Title: Urine metabolites of conventionally colonized versus germ-free male Swiss Webster mice

Male Swiss Webster mice carrying a normal, complex gut microbiota were compared with germ-free mice of the same strain. Urine was analysed by reversed-phase LC-MS in positive mode, and features were identified by matching to authentic standards. The comparison shows which urinary metabolites depend on the presence of gut microbes.

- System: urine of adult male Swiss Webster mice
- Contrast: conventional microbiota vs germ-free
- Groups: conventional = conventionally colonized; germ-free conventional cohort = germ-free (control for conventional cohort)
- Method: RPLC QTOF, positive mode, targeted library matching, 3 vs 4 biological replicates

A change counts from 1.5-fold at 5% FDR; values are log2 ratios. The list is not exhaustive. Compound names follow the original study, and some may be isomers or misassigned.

Of 137 compounds compared, 31 were higher and 28 lower in “conventional” than in “germ-free conventional cohort”.

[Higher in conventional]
name	log2 ratio	same direction in
2-(4-Hydroxyphenyl)propionic acid	+8.4	3/3
3-Hydroxyglutaric acid	+7.4	3/3
Indoxyl glucuronide	+7.3	3/3
N-Acetylphenylalanine	+5.5	3/3
5-Hydroxyindole	+5.1	3/3
Trimethylamine N-oxide	+4.6	3/3
N-Acetyltryptophan	+3.6	3/3
N-Acetylaspartic acid	+3.6	3/3
Hippuric acid	+3.5	3/3
Pyrogallol	+3.0	3/3
Adipic acid	+2.0	3/3
Erythritol or Threitol	+1.8	3/3
N-Acetylasparagine	+1.6	3/3
Hydroxyadipic acid or 3-Hydroxy-3-methylglutaric acid	+1.6	3/3
Betaine	+1.5	3/3
Nicotinuric acid	+1.4	3/3
4-Aminobutyric acid	+1.4	3/3
4-Vinylphenol	+1.4	3/3
Phenylacetylglutamine	+1.3	3/3
Lumichrome	+1.2	3/3
Riboflavin	+1.1	3/3
p-Coumaric acid	+1.0	3/3
Allo-isoleucine or Isoleucine	+0.9	3/3
N-Acetyltyrosine	+0.9	3/3
cAMP	+0.9	3/3
Syringic acid	+0.9	3/3
Hydroquinone	+0.8	3/3
N-Acetylglutamic acid	+0.8	3/3
3-Hydroxy-2-methyl-4-pyrone	+0.8	3/3
2-Methylbutyrylglycine	+0.8	3/3
Cystathionine	+0.6	3/3

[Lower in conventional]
molecule	log2 ratio	same direction in
Glycerol 2-phosphate	-1.9	3/3
Caffeic acid	-1.9	3/3
Cadaverine	-1.9	3/3
N-Acetylneuraminic acid	-1.7	3/3
1-Methylguanidine	-1.5	3/3
2-Hydroxyoctanoic acid	-1.5	3/3
Cystine	-1.5	3/3
Indolelactic acid	-1.4	3/3
3,3',4',7-Tetrahydroxyflavone	-1.4	3/3
Allantoin	-1.3	3/3
N-Acetylhexosamine	-1.3	3/3
1,6-Anhydroglucose	-1.3	3/3
Phenylacetic acid	-1.1	3/3
Methionine	-1.1	3/3
Mevalonolactone	-1.1	3/3
Hexosamine	-1.0	3/3
5-Hydroxyindoleacetic acid	-0.9	3/3
Hypoxanthine	-0.9	3/3
Hexanoylglycine	-0.8	3/3
Creatinine	-0.8	3/3
1-Methylnicotinamide	-0.8	3/3
3-Hexenedioic acid	-0.7	3/3
3-Nitrotyrosine	-0.7	3/3
2-Methylhippuric acid	-0.7	3/3
Levulinic acid	-0.7	3/3
Putrescine	-0.7	3/3
Carnosine	-0.6	3/3
Salicylhydroxamic acid	-0.6	3/3

Well-known microbe-dependent metabolites rise in colonized mice: 2-(4-hydroxyphenyl)propionic acid, indoxyl glucuronide, trimethylamine N-oxide and hippuric acid rise strongly, and phenylacetylglutamine rises about 2-fold. A complex microbiota reshapes many pathways at once, so a broad shift in both directions is expected.